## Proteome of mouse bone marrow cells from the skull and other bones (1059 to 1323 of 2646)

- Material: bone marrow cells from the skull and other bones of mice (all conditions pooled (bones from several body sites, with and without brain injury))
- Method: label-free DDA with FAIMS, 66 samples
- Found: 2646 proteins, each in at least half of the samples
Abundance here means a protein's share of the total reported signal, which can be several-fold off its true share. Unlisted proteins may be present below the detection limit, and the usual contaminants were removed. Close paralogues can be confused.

| Rank | Symbol | Abundance (ppm) | Detected in |
| --- | --- | --- | --- |
| 1059 | Hip1r | 75 | 62/66 |
| 1060 | Nptn | 75 | 64/66 |
| 1061 | Sugt1 | 75 | 61/66 |
| 1062 | Dmtn | 75 | 56/66 |
| 1063 | Psmc3 | 75 | 60/66 |
| 1064 | Echs1 | 75 | 56/66 |
| 1065 | Ddx6 | 74 | 64/66 |
| 1066 | Edc4 | 74 | 61/66 |
| 1067 | Snrnp70 | 74 | 57/66 |
| 1068 | Ctbp1 | 74 | 66/66 |
| 1069 | Crispld2 | 74 | 53/66 |
| 1070 | Umps | 74 | 60/66 |
| 1071 | Erp29 | 74 | 65/66 |
| 1072 | Tnpo1 | 74 | 62/66 |
| 1073 | Smarcc1 | 74 | 51/66 |
| 1074 | Ppp2r2a | 74 | 65/66 |
| 1075 | Opa1 | 74 | 65/66 |
| 1076 | Paics | 74 | 63/66 |
| 1077 | Nars1 | 73 | 56/66 |
| 1078 | Ybx1 | 73 | 53/66 |
| 1079 | Col6a1 | 73 | 44/66 |
| 1080 | Skap2 | 73 | 51/66 |
| 1081 | Hmgn5 | 73 | 42/66 |
| 1082 | Pzp | 73 | 60/66 |
| 1083 | Ppp6r3 | 73 | 60/66 |
| 1084 | Pdlim1 | 73 | 60/66 |
| 1085 | Cnn2 | 73 | 52/66 |
| 1086 | H2-Ab1 | 73 | 57/66 |
| 1087 | Hmgb3 | 73 | 50/66 |
| 1088 | Gys1 | 72 | 61/66 |
| 1089 | Nup62 | 72 | 58/66 |
| 1090 | Ddt | 72 | 54/66 |
| 1091 | Des | 72 | 37/66 |
| 1092 | Mpst | 72 | 59/66 |
| 1093 | Ube2m | 72 | 57/66 |
| 1094 | Chdh | 72 | 54/66 |
| 1095 | Tapbp | 72 | 57/66 |
| 1096 | Fubp1 | 72 | 52/66 |
| 1097 | Prkar2b | 72 | 64/66 |
| 1098 | Hspg2 | 71 | 59/66 |
| 1099 | Aspn | 71 | 48/66 |
| 1100 | Pgrmc1 | 71 | 60/66 |
| 1101 | Spp1 | 71 | 44/66 |
| 1102 | Rpl37a | 71 | 61/66 |
| 1103 | Cbx5 | 71 | 57/66 |
| 1104 | Blvra | 71 | 60/66 |
| 1105 | Tcof1 | 71 | 54/66 |
| 1106 | Rpl34 | 71 | 60/66 |
| 1107 | Eif3k | 71 | 65/66 |
| 1108 | Bclaf1 | 71 | 58/66 |
| 1109 | Cst3 | 71 | 63/66 |
| 1110 | Psmb4 | 71 | 61/66 |
| 1111 | Cacybp | 70 | 58/66 |
| 1112 | Nrdc | 70 | 63/66 |
| 1113 | Dazap1 | 70 | 48/66 |
| 1114 | Tcerg1 | 70 | 58/66 |
| 1115 | Pdcd6 | 70 | 62/66 |
| 1116 | Snap23 | 70 | 58/66 |
| 1117 | Plin3 | 70 | 50/66 |
| 1118 | Cr1l | 70 | 61/66 |
| 1119 | Tes | 70 | 54/66 |
| 1120 | Chi3l1 | 70 | 51/66 |
| 1121 | Ppox | 69 | 66/66 |
| 1122 | Cbx1 | 69 | 56/66 |
| 1123 | Me2 | 69 | 66/66 |
| 1124 | Top2b | 69 | 65/66 |
| 1125 | Psmd8 | 69 | 64/66 |
| 1126 | Ak3 | 69 | 58/66 |
| 1127 | Nup98 | 69 | 65/66 |
| 1128 | Aimp1 | 69 | 62/66 |
| 1129 | Copg1 | 69 | 63/66 |
| 1130 | Creg1 | 69 | 50/66 |
| 1131 | Cbr1 | 69 | 64/66 |
| 1132 | Tnpo3 | 69 | 61/66 |
| 1133 | Hnrnpll | 69 | 64/66 |
| 1134 | Irf2bp2 | 68 | 57/66 |
| 1135 | Dnm1l | 68 | 65/66 |
| 1136 | Rab21 | 68 | 66/66 |
| 1137 | U2surp | 68 | 60/66 |
| 1138 | Sash3 | 68 | 52/66 |
| 1139 | Cpne1 | 68 | 65/66 |
| 1140 | Col6a2 | 68 | 45/66 |
| 1141 | Stxbp2 | 68 | 51/66 |
| 1142 | Hsd17b10 | 68 | 62/66 |
| 1143 | Eif2a | 68 | 59/66 |
| 1144 | Ankrd44 | 68 | 54/66 |
| 1145 | Nup155 | 68 | 63/66 |
| 1146 | Ptgs1 | 68 | 63/66 |
| 1147 | Sdhc | 68 | 48/66 |
| 1148 | Arl8b | 67 | 63/66 |
| 1149 | Mapk3 | 67 | 64/66 |
| 1150 | Eif2s1 | 67 | 61/66 |
| 1151 | Nbeal2 | 67 | 52/66 |
| 1152 | Mob1a/Mob1b | 67 | 55/66 |
| 1153 | Arhgap4 | 67 | 50/66 |
| 1154 | Snrpd1 | 67 | 59/66 |
| 1155 | Clic4 | 67 | 64/66 |
| 1156 | Serpina3k/Serpina3m | 67 | 55/66 |
| 1157 | Evi2b | 67 | 35/66 |
| 1158 | Septin2 | 67 | 65/66 |
| 1159 | Hpx | 67 | 56/66 |
| 1160 | Vat1 | 67 | 65/66 |
| 1161 | Mlec | 66 | 62/66 |
| 1162 | Ubr4 | 66 | 57/66 |
| 1163 | Smpdl3a | 66 | 53/66 |
| 1164 | Gimap4 | 66 | 51/66 |
| 1165 | Sacm1l | 66 | 63/66 |
| 1166 | Txnrd1 | 66 | 57/66 |
| 1167 | Psmd5 | 66 | 61/66 |
| 1168 | Srp68 | 66 | 62/66 |
| 1169 | Nt5c2 | 66 | 52/66 |
| 1170 | Hspb6 | 65 | 38/66 |
| 1171 | Xdh | 65 | 51/66 |
| 1172 | Rpia | 65 | 46/66 |
| 1173 | Abce1 | 65 | 55/66 |
| 1174 | Pip4k2b | 65 | 63/66 |
| 1175 | Pklr | 65 | 53/66 |
| 1176 | Stk10 | 65 | 50/66 |
| 1177 | Gca | 65 | 56/66 |
| 1178 | Lig1 | 65 | 52/66 |
| 1179 | Iqgap2 | 64 | 61/66 |
| 1180 | Gpc1 | 64 | 65/66 |
| 1181 | Atad1 | 64 | 63/66 |
| 1182 | Was | 64 | 50/66 |
| 1183 | Acaa1a/Acaa1b | 64 | 64/66 |
| 1184 | Sec61a1 | 64 | 58/66 |
| 1185 | Kif5b | 64 | 62/66 |
| 1186 | Myo18a | 63 | 58/66 |
| 1187 | Acadm | 63 | 60/66 |
| 1188 | Ppp5c | 63 | 65/66 |
| 1189 | Tmod3 | 63 | 51/66 |
| 1190 | S100a13 | 63 | 55/66 |
| 1191 | Acad9 | 63 | 65/66 |
| 1192 | Pnpo | 63 | 57/66 |
| 1193 | Cycs | 63 | 40/66 |
| 1194 | Csde1 | 63 | 61/66 |
| 1195 | Ruvbl2 | 63 | 64/66 |
| 1196 | Myom1 | 63 | 35/66 |
| 1197 | Sf1 | 63 | 45/66 |
| 1198 | Suox | 63 | 63/66 |
| 1199 | Lars1 | 62 | 62/66 |
| 1200 | Sf3b5 | 62 | 55/66 |
| 1201 | Apeh | 62 | 56/66 |
| 1202 | Gbe1 | 62 | 59/66 |
| 1203 | Eif4b | 62 | 60/66 |
| 1204 | Pycr3 | 62 | 64/66 |
| 1205 | Tst | 62 | 53/66 |
| 1206 | Cd36 | 62 | 41/66 |
| 1207 | Hdlbp | 62 | 61/66 |
| 1208 | Snrpc | 62 | 48/66 |
| 1209 | Serpina1c/Serpina1a | 62 | 58/66 |
| 1210 | Aip | 62 | 59/66 |
| 1211 | Adh5 | 61 | 59/66 |
| 1212 | Prcp | 61 | 62/66 |
| 1213 | Ndufv3 | 61 | 65/66 |
| 1214 | Kctd12 | 61 | 63/66 |
| 1215 | Zmpste24 | 61 | 57/66 |
| 1216 | Gapvd1 | 61 | 60/66 |
| 1217 | Xpnpep1 | 61 | 61/66 |
| 1218 | Tmed9 | 61 | 61/66 |
| 1219 | Psmb5 | 61 | 66/66 |
| 1220 | Prps1 | 61 | 64/66 |
| 1221 | Slc25a24 | 61 | 54/66 |
| 1222 | Napsa | 61 | 41/66 |
| 1223 | Mccc1 | 60 | 57/66 |
| 1224 | Hdhd2 | 60 | 61/66 |
| 1225 | Psme3 | 60 | 52/66 |
| 1226 | Ddx46 | 60 | 54/66 |
| 1227 | Suclg2 | 60 | 62/66 |
| 1228 | Nup93 | 59 | 62/66 |
| 1229 | Get3 | 59 | 65/66 |
| 1230 | Zc3hav1 | 59 | 50/66 |
| 1231 | Nup205 | 59 | 62/66 |
| 1232 | Bcap31 | 59 | 58/66 |
| 1233 | Itga4 | 59 | 52/66 |
| 1234 | Vps26b | 59 | 64/66 |
| 1235 | Ces2g | 59 | 42/66 |
| 1236 | Ap1m1 | 59 | 61/66 |
| 1237 | Cnpy2 | 59 | 64/66 |
| 1238 | Mapre2 | 59 | 50/66 |
| 1239 | Dnajc3 | 59 | 61/66 |
| 1240 | Gdi1 | 59 | 61/66 |
| 1241 | Man2b2 | 58 | 54/66 |
| 1242 | Ewsr1 | 58 | 51/66 |
| 1243 | Ndufa2 | 58 | 58/66 |
| 1244 | Prrc2c | 58 | 57/66 |
| 1245 | Sorl1 | 58 | 62/66 |
| 1246 | Mybpc1 | 58 | 34/66 |
| 1247 | Frg1 | 58 | 45/66 |
| 1248 | Sec22b | 58 | 64/66 |
| 1249 | Gatm | 58 | 52/66 |
| 1250 | Ank2 | 58 | 63/66 |
| 1251 | Eif3j1/Eif3j2 | 58 | 50/66 |
| 1252 | Ppp6c | 58 | 61/66 |
| 1253 | Rock2 | 58 | 65/66 |
| 1254 | Aco1 | 58 | 61/66 |
| 1255 | Ndufb10 | 57 | 53/66 |
| 1256 | Snrpa1 | 57 | 54/66 |
| 1257 | Cnbp | 57 | 57/66 |
| 1258 | Nampt | 57 | 59/66 |
| 1259 | Scfd1 | 57 | 64/66 |
| 1260 | Gps1 | 57 | 63/66 |
| 1261 | Rad21 | 57 | 57/66 |
| 1262 | Mtrex | 57 | 58/66 |
| 1263 | Glrx | 57 | 45/66 |
| 1264 | Usp15 | 57 | 61/66 |
| 1265 | Septin6 | 57 | 61/66 |
| 1266 | Agps | 57 | 53/66 |
| 1267 | Fdps | 57 | 56/66 |
| 1268 | Lrch4 | 57 | 48/66 |
| 1269 | Rpl36 | 56 | 50/66 |
| 1270 | Ptpn11 | 56 | 62/66 |
| 1271 | Eea1 | 56 | 56/66 |
| 1272 | Pcyox1 | 56 | 62/66 |
| 1273 | Ppp1r12a | 56 | 64/66 |
| 1274 | Ncf4 | 56 | 50/66 |
| 1275 | Hsd11b1 | 56 | 50/66 |
| 1276 | Ccdc88b | 56 | 49/66 |
| 1277 | Pgp | 56 | 59/66 |
| 1278 | Dglucy | 56 | 51/66 |
| 1279 | Mta2 | 56 | 55/66 |
| 1280 | Trnt1 | 56 | 61/66 |
| 1281 | Chchd3 | 56 | 61/66 |
| 1282 | Hspa14 | 56 | 52/66 |
| 1283 | Bgn | 56 | 44/66 |
| 1284 | Rangap1 | 55 | 60/66 |
| 1285 | Apoo | 55 | 44/66 |
| 1286 | Apoa1 | 55 | 58/66 |
| 1287 | Camk2b | 55 | 61/66 |
| 1288 | Pfkl | 55 | 65/66 |
| 1289 | Timm50 | 55 | 60/66 |
| 1290 | Tra2b | 55 | 55/66 |
| 1291 | Cops2 | 55 | 59/66 |
| 1292 | Znf207 | 55 | 52/66 |
| 1293 | Gna13 | 55 | 60/66 |
| 1294 | Nedd4 | 55 | 63/66 |
| 1295 | Dars2 | 55 | 46/66 |
| 1296 | Palm | 55 | 52/66 |
| 1297 | Tmed3 | 55 | 55/66 |
| 1298 | Phpt1 | 55 | 65/66 |
| 1299 | Tnnc2 | 55 | 35/66 |
| 1300 | Rpa2 | 55 | 48/66 |
| 1301 | Casp3 | 54 | 56/66 |
| 1302 | Fabp3 | 54 | 43/66 |
| 1303 | Tbc1d10b | 54 | 51/66 |
| 1304 | Bola1 | 54 | 52/66 |
| 1305 | Pycr2 | 54 | 66/66 |
| 1306 | Ndufa11 | 54 | 39/66 |
| 1307 | Galk1 | 54 | 59/66 |
| 1308 | Cdc37 | 54 | 59/66 |
| 1309 | Myl2 | 54 | 34/66 |
| 1310 | Cpsf6 | 54 | 39/66 |
| 1311 | Usp39 | 54 | 49/66 |
| 1312 | Cul4b | 54 | 60/66 |
| 1313 | Txndc12 | 54 | 63/66 |
| 1314 | Psmd12 | 54 | 56/66 |
| 1315 | Ifitm3 | 54 | 47/66 |
| 1316 | Ddx19a | 53 | 54/66 |
| 1317 | Gclm | 53 | 53/66 |
| 1318 | Snx2 | 53 | 62/66 |
| 1319 | Ptpn12 | 53 | 51/66 |
| 1320 | Olfm4 | 53 | 49/66 |
| 1321 | Nsfl1c | 53 | 54/66 |
| 1322 | Hnrnph2 | 53 | 62/66 |
| 1323 | Pigs | 53 | 66/66 |